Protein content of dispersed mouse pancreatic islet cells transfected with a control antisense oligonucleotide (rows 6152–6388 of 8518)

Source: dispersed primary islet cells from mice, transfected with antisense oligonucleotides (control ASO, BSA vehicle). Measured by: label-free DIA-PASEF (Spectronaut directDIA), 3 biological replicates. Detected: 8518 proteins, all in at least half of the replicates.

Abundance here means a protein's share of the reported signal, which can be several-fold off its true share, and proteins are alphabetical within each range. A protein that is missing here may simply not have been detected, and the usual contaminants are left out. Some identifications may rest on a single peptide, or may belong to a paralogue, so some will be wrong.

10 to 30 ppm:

| Gene | Accession | Protein |
| --- | --- | --- |
| Abcb8 | Q9CXJ4 | Mitochondrial potassium channel ATP-binding subunit |
| Abcc10 | Q8R4P9 | ATP-binding cassette sub-family C member 10 |
| Acbd6 | Q9D061 | Acyl-CoA-binding domain-containing protein 6 |
| Acot6 | Q32Q92 | Acyl-coenzyme A thioesterase 6 |
| Adgrl1 | Q80TR1 | Adhesion G protein-coupled receptor L1 |
| Akap7 | Q7TN79 | A-kinase anchor protein 7 isoform gamma |
| Ankrd54 | Q91WK7 | Ankyrin repeat domain-containing protein 54 |
| Anks1 | A0A3B2WAQ7 | Ankyrin repeat and SAM domain containing 1 |
| Appbp2 | Q9DAX9 | Amyloid protein-binding protein 2 |
| Arid4b | A2CG63 | AT-rich interactive domain-containing protein 4B |
| Arsg | Q3TYD4 | Arylsulfatase G |
| Atf1 | P81269 | Cyclic AMP-dependent transcription factor ATF-1 |
| Atxn1l | P0C7T6 | Ataxin-1-like |
| B3galnt1 | Q920V1 | UDP-GalNAc:beta-1,3-N-acetylgalactosaminyltransferase 1 |
| B4galt5 | Q9JMK0 | Beta-1,4-galactosyltransferase 5 |
| Bace1 | P56818 | Beta-secretase 1 |
| Brix1 | Q9DCA5 | Ribosome biogenesis protein BRX1 homolog |
| Bspry | Q80YW5 | B box and SPRY domain-containing protein |
| Camsap2 | Q8C1B1 | Calmodulin-regulated spectrin-associated protein 2 |
| Carmil3 | Q3UFQ8 | Capping protein, Arp2/3 and myosin-I linker protein 3 |
| Ccdc86 | Q9JJ89 | Coiled-coil domain-containing protein 86 |
| Cdk16 | Q04735 | Cyclin-dependent kinase 16 |
| Cdk2 | P97377 | Cyclin-dependent kinase 2 |
| Celf6 | Q7TN33 | CUGBP Elav-like family member 6 |
| Cep97 | Q9CZ62 | Centrosomal protein of 97 kDa |
| Cer1 | O55233 | Cerberus |
| Cggbp1 | Q8BHG9 | CGG triplet repeat-binding protein 1 |
| Chchd1 | Q9CQA6 | Small ribosomal subunit protein mS37 |
| Chd9 | Q8BYH8 | Chromodomain-helicase-DNA-binding protein 9 |
| Chmp1a | Q921W0 | Charged multivesicular body protein 1a |
| Chpf2 | Q3UU43 | Hexosyltransferase |
| Chrm3 | Q9ERZ3 | Muscarinic acetylcholine receptor M3 |
| Ciao2a | Q9DCL2 | Cytosolic iron-sulfur assembly component 2A |
| Cldn6 | Q9Z262 | Claudin-6 |
| Clec11a | O88200 | C-type lectin domain family 11 member A |
| Coq9 | Q8K1Z0 | Ubiquinone biosynthesis protein COQ9, mitochondrial |
| Cox7a2 | P48771 | Cytochrome c oxidase subunit 7A2, mitochondrial |
| Crtc2 | Q3U182 | CREB-regulated transcription coactivator 2 |
| Csnk1g2 | Q8BVP5 | Casein kinase I isoform gamma-2 |
| Ctss | O70370 | Cathepsin S |
| Cttnbp2nl | Q99LJ0 | CTTNBP2 N-terminal-like protein |
| Dapk1 | Q80YE7 | Death-associated protein kinase 1 |
| Dapp1 | Q9QXT1 | Dual adapter for phosphotyrosine and 3-phosphotyrosine and 3-phosphoinositide |
| Dda1 | Q9D9Z5 | DET1- and DDB1-associated protein 1 |
| Ddx20 | Q9JJY4 | Probable ATP-dependent RNA helicase DDX20 |
| Des | P31001 | Desmin |
| Dgat1 | Q9Z2A7 | Diacylglycerol O-acyltransferase 1 |
| Dgcr8 | Q9EQM6 | Microprocessor complex subunit DGCR8 |
| Dnajc12 | Q9R022 | DnaJ homolog subfamily C member 12 |
| Dnase2 | P56542 | Deoxyribonuclease-2-alpha |
| Drosha | Q5HZJ0 | Ribonuclease 3 |
| Dtx3 | Q80V91 | Probable E3 ubiquitin-protein ligase DTX3 |
| Dvl3 | Q61062 | Segment polarity protein dishevelled homolog DVL-3 |
| Dync2li1 | Q8K0T2 | Cytoplasmic dynein 2 light intermediate chain 1 |
| Edc3 | Q8K2D3 | Enhancer of mRNA-decapping protein 3 |
| Elf2 | Q9JHC9 | ETS-related transcription factor Elf-2 |
| Esf1 | Q3V1V3 | ESF1 homolog |
| Fam185a | Q7TPD2 | Protein FAM185A |
| Fam221a | Q8C790 | Protein FAM221A |
| Fbxo30 | Q8BJL1 | F-box only protein 30 |
| Fem1b | Q9Z2G0 | Protein fem-1 homolog B |
| Fgfr1op2 | Q9CRA9 | FGFR1 oncogene partner 2 homolog |
| Flywch2 | Q9CQE9 | FLYWCH family member 2 |
| Foxk2 | Q3UCQ1 | Forkhead box protein K2 |
| Gabbr1 | Q9WV18 | Gamma-aminobutyric acid type B receptor subunit 1 |
| Galm | Q8K157 | Galactose mutarotase |
| Gatb | Q99JT1 | Glutamyl-tRNA(Gln) amidotransferase subunit B, mitochondrial |
| Gda | Q9R111 | Guanine deaminase |
| Get1 | Q8K0D7 | Guided entry of tail-anchored proteins factor 1 |
| Git2 | E9PVA6 | GIT ArfGAP 2 |
| Glt1d1 | A4FUP9 | Glycosyltransferase 1 domain-containing protein 1 |
| Glyat | Q91XE0 | Glycine N-acyltransferase |
| Gm2a | Q60648 | Ganglioside GM2 activator |
| Gmip | Q6PGG2 | GEM-interacting protein |
| Gpn2 | Q8VEJ1 | GPN-loop GTPase 2 |
| Gpn3 | Q9D3W4 | GPN-loop GTPase 3 |
| Grin1 | P35438 | Glutamate receptor ionotropic, NMDA 1 |
| Grk6 | O70293 | G protein-coupled receptor kinase 6 |
| H2-Q1 | E9PX63 | Histocompatibility 2, Q region locus 1 |
| H2-Q4 | Q8HWB2 | Histocompatibility 2, Q region locus 4 |
| Hddc2 | Q3SXD3 | 5'-deoxynucleotidase HDDC2 |
| Helz | Q6DFV5 | Probable helicase with zinc finger domain |
| Hemk2 | Q6SKR2 | Methyltransferase HEMK2 |
| Hps5 | P59438 | BLOC-2 complex member HPS5 |
| Hscb | A0A0R4J0T0 | HscB iron-sulfur cluster co-chaperone |
| Ift172 | Q6VH22 | Intraflagellar transport protein 172 homolog |
| Il18bp | Q9Z0M9 | Interleukin-18-binding protein |
| Inava | Q7TN12 | Innate immunity activator protein |
| Ing5 | Q9D8Y8 | Inhibitor of growth protein 5 |
| Intu | Q059U7 | Protein inturned |
| Irf6 | P97431 | Interferon regulatory factor 6 |
| Isca1 | Q9D924 | Iron-sulfur cluster assembly 1 homolog, mitochondrial |
| Ivns1abp | Q920Q8 | Influenza virus NS1A-binding protein homolog |
| Kat2b | Q9JHD1 | Histone acetyltransferase KAT2B |
| Kcnma1 | A0A286YCZ9 | Calcium-activated potassium channel subunit alpha-1 |
| Kctd8 | Q50H33 | BTB/POZ domain-containing protein KCTD8 |
| Kdm1b | Q8CIG3 | Lysine-specific histone demethylase 1B |
| Khnyn | Q80U38 | Protein KHNYN |
| Kif12 | Q9D2Z8 | Kinesin-like protein KIF12 |
| Klhl11 | Q8CE33 | Kelch-like protein 11 |
| L1cam | A2AFG7 | L1 cell adhesion molecule |
| Lama4 | P97927 | Laminin subunit alpha-4 |
| Ltf | P08071 | Lactotransferrin |
| Map2k5 | Q9WVS7 | Dual specificity mitogen-activated protein kinase kinase 5 |
| Map7d2 | A2AG50 | MAP7 domain-containing protein 2 |
| Mapk7 | Q9WVS8 | Mitogen-activated protein kinase 7 |
| Mast3 | Q3U214 | Microtubule-associated serine/threonine-protein kinase 3 |
| Mau2 | Q9D2X5 | MAU2 chromatid cohesion factor homolog |
| Mbd1 | Q9Z2E2 | Methyl-CpG-binding domain protein 1 |
| Mbtps1 | Q9WTZ2 | Membrane-bound transcription factor site-1 protease |
| Mcc | E9PWI3 | Mutated in colorectal cancers |
| Med4 | Q9CQA5 | Mediator of RNA polymerase II transcription subunit 4 |
| Mettl27 | Q8BGM4 | Methyltransferase like 27 |
| Mfsd14a | P70187 | Hippocampus abundant transcript 1 protein |
| Mgam | A0A571BF69 | Maltase-glucoamylase |
| Mpdz | Q8VBX6 | Multiple PDZ domain protein |
| Mppe1 | Q80XL7 | Metallophosphoesterase 1 |
| Mras | O08989 | Ras-related protein M-Ras |
| Mterf4 | Q8BVN4 | Transcription termination factor 4, mitochondrial |
| Mtmr14 | Q8VEL2 | Phosphatidylinositol-3,5-bisphosphate 3-phosphatase MTMR14 |
| Mvk | Q9R008 | Mevalonate kinase |
| Myo15b | A0A1Y7VNG3 | Myosin XVB |
| Naa80 | Q9R123 | N-alpha-acetyltransferase 80 |
| Nav2 | V9GXT3 | Neuron navigator 2 |
| Ndn | P25233 | Necdin |
| Ndufb2 | Q9CPU2 | NADH dehydrogenase [ubiquinone] 1 beta subcomplex subunit 2, mitochondrial |
| Neurod1 | Q60867 | Neurogenic differentiation factor 1 |
| Nme7 | Q9QXL8 | Nucleoside diphosphate kinase homolog 7 |
| Noc4l | Q8BHY2 | Nucleolar complex protein 4 homolog |
| Nol10 | Q5RJG1 | Nucleolar protein 10 |
| Nol7 | Q9D7Z3 | U3 small nucleolar RNA-associated protein NOL7 |
| Npr2 | Q6VVW5 | Atrial natriuretic peptide receptor 2 |
| Nr2f6 | P43136 | Nuclear receptor subfamily 2 group F member 6 |
| Nsun4 | Q9CZ57 | 5-cytosine rRNA methyltransferase NSUN4 |
| Nup42 | E9QL43 | Nucleoporin NUP42 |
| P3h1 | Q3V1T4 | Prolyl 3-hydroxylase 1 |
| Pals1 | Q9JLB2 | Protein PALS1 |
| Parp16 | Q7TMM8 | Protein mono-ADP-ribosyltransferase PARP16 |
| Pbx1 | P41778 | Pre-B-cell leukemia transcription factor 1 |
| Pcsk6 | E9Q4D0 | Proprotein convertase subtilisin/kexin type 6 |
| Pex26 | Q8BGI5 | Peroxisome assembly protein 26 |
| Pex5 | O09012 | Peroxisomal targeting signal 1 receptor |
| Pip4k2a | O70172 | Phosphatidylinositol 5-phosphate 4-kinase type-2 alpha |
| Pip5k1b | P70181 | Phosphatidylinositol 4-phosphate 5-kinase type-1 beta |
| Pitpnm3 | Q3UHE1 | Membrane-associated phosphatidylinositol transfer protein 3 |
| Plch1 | Q4KWH5 | 1-phosphatidylinositol 4,5-bisphosphate phosphodiesterase eta-1 |
| Plekha3 | Q9ERS4 | Pleckstrin homology domain-containing family A member 3 |
| Ppp2r3c | Q9JK24 | Serine/threonine-protein phosphatase 2A regulatory subunit B'' subunit gamma |
| Prkcz | Q02956 | Protein kinase C zeta type |
| Prorsd1 | Q9D820 | Prolyl-tRNA synthetase associated domain-containing protein 1 |
| Pstk | Q8BP74 | L-seryl-tRNA(Sec) kinase |
| R3hdm2 | Q80TM6 | R3H domain-containing protein 2 |
| Rab31 | Q921E2 | Ras-related protein Rab-31 |
| Rab36 | Q8CAM5 | Ras-related protein Rab-36 |
| Rap2b | P61226 | Ras-related protein Rap-2b |
| Rasal2 | D3YUS5 | RAS protein activator like 2 |
| Rbm19 | Q8R3C6 | Probable RNA-binding protein 19 |
| Rbm45 | Q8BHN5 | RNA-binding protein 45 |
| Rbm4b | Q8VE92 | RNA-binding protein 4B |
| Rbmx2 | Q8R0F5 | RNA-binding motif protein, X-linked 2 |
| Rgl2 | Q61193 | Ral guanine nucleotide dissociation stimulator-like 2 |
| Rida | P52760 | 2-iminobutanoate/2-iminopropanoate deaminase |
| Rims2 | Q9EQZ7 | Regulating synaptic membrane exocytosis protein 2 |
| Rnf185 | Q91YT2 | E3 ubiquitin-protein ligase RNF185 |
| Rnf7 | Q9WTZ1 | RING-box protein 2 |
| Rnpc3 | Q3UZ01 | RNA-binding region-containing protein 3 |
| Rpf2 | Q9JJ80 | Ribosome production factor 2 homolog |
| Rpp14 | Q9CQH8 | Ribonuclease P protein subunit p14 |
| Rpp25 | Q91WE3 | Ribonuclease P protein subunit p25 |
| Rps6ka1 | P18653 | Ribosomal protein S6 kinase alpha-1 |
| Rrp7a | Q9D1C9 | Ribosomal RNA-processing protein 7 homolog A |
| Rxylt1 | Q8VDX6 | Ribitol-5-phosphate xylosyltransferase 1 |
| Sac3d1 | A6H687 | SAC3 domain-containing protein 1 |
| Sbf2 | E9PXF8 | Myotubularin-related protein 13 |
| Scaper | B2RXS3 | S phase cyclin A-associated protein in the ER |
| Scel | Q9EQG3 | Sciellin |
| Sdhaf1 | Q3U276 | Succinate dehydrogenase assembly factor 1, mitochondrial |
| Selenos | Q9BCZ4 | Selenoprotein S |
| Sema4c | Q64151 | Semaphorin-4C |
| Sesn3 | Q9CYP7 | Sestrin-3 |
| Setd1b | Q8CFT2 | Histone-lysine N-methyltransferase SETD1B |
| Sf3b4 | Q8QZY9 | Splicing factor 3B subunit 4 |
| Sin3b | Q62141 | Paired amphipathic helix protein Sin3b |
| Slc12a5 | Q91V14 | Solute carrier family 12 member 5 |
| Slc31a1 | Q8K211 | High affinity copper uptake protein 1 |
| Slc38a3 | Q9DCP2 | Sodium-coupled neutral amino acid transporter 3 |
| Slc4a10 | Q5DTL9 | Sodium-driven chloride bicarbonate exchanger |
| Slc4a2 | P13808 | Anion exchange protein 2 |
| Smg5 | Q6ZPY2 | Nonsense-mediated mRNA decay factor SMG5 |
| Smndc1 | Q8BGT7 | Survival of motor neuron-related-splicing factor 30 |
| Sms | P97355 | Spermine synthase |
| Sst | P60041 | Somatostatin |
| St3gal5 | O88829 | Lactosylceramide alpha-2,3-sialyltransferase |
| St8sia5 | P70126 | Alpha-2,8-sialyltransferase 8E |
| Stard13 | Q923Q2 | StAR-related lipid transfer protein 13 |
| Stmn1 | P54227 | Stathmin |
| Taf9 | Q8VI33 | Transcription initiation factor TFIID subunit 9 |
| Tarbp2 | P97473 | RISC-loading complex subunit TARBP2 |
| Tbc1d12 | Q6A039 | TBC1 domain family member 12 |
| Tbc1d25 | A1A5B6 | TBC1 domain family member 25 |
| Tbc1d4 | Q8BYJ6 | TBC1 domain family member 4 |
| Tceal1 | Q921P9 | Transcription elongation factor A protein-like 1 |
| Tctn3 | Q8R2Q6 | Tectonic-3 |
| Timm13 | P62075 | Mitochondrial import inner membrane translocase subunit Tim13 |
| Timp2 | P25785 | Metalloproteinase inhibitor 2 |
| Tmem176b | Q9R1Q6 | Transmembrane protein 176B |
| Tmem256 | Q5F285 | Transmembrane protein 256 |
| Tmem38a | Q3TMP8 | Trimeric intracellular cation channel type A |
| Tmem67 | Q8BR76 | Meckelin |
| Tmprss2 | Q9JIQ8 | Transmembrane protease serine 2 |
| Tnfaip8l3 | Q3TBL6 | Tumor necrosis factor alpha-induced protein 8-like protein 3 |
| Tnk1 | Q99ML2 | Non-receptor tyrosine-protein kinase TNK1 |
| Trim27 | Q62158 | Zinc finger protein RFP |
| Trim44 | Q4KMS1 | Tripartite motif-containing 44 |
| Trpt1 | Q8K3A2 | tRNA 2'-phosphotransferase 1 |
| Tsku | Q8CBR6 | Tsukushi |
| Tstd3 | Q9D0B5 | Thiosulfate sulfurtransferase/rhodanese-like domain-containing protein 3 |
| Ttc3 | O88196 | E3 ubiquitin-protein ligase TTC3 |
| Ttc4 | Q8R3H9 | Tetratricopeptide repeat protein 4 |
| Tti1 | Q91V83 | TELO2-interacting protein 1 homolog |
| Tulp3 | O88413 | Tubby-related protein 3 |
| Ube2a | Q9Z255 | Ubiquitin-conjugating enzyme E2 A |
| Ubn2 | Q80WC1 | Ubinuclein-2 |
| Usf1 | Q61069 | Upstream stimulatory factor 1 |
| Usp25 | P57080 | Ubiquitin carboxyl-terminal hydrolase 25 |
| Usp45 | Q8K387 | Ubiquitin carboxyl-terminal hydrolase 45 |
| Usp6nl | Q80XC3 | USP6 N-terminal-like protein |
| Utp20 | Q5XG71 | Small subunit processome component 20 homolog |
| Vps72 | Q62481 | Vacuolar protein sorting-associated protein 72 homolog |
| Wdr74 | Q8VCG3 | WD repeat-containing protein 74 |
| Xdh | Q00519 | Xanthine dehydrogenase/oxidase |
| Zfyve27 | Q3TXX3 | Protrudin |
| Zmym3 | Q9JLM4 | Zinc finger MYM-type protein 3 |
| Znf511 | Q6P0X2 | Zinc finger protein 511 |
| Znf512 | Q69Z99 | Zinc finger protein 512 |
| Znf687 | Q9D2D7 | Zinc finger protein 687 |
| Zscan26 | Q5RJ54 | Zinc finger and SCAN domain-containing protein 26 |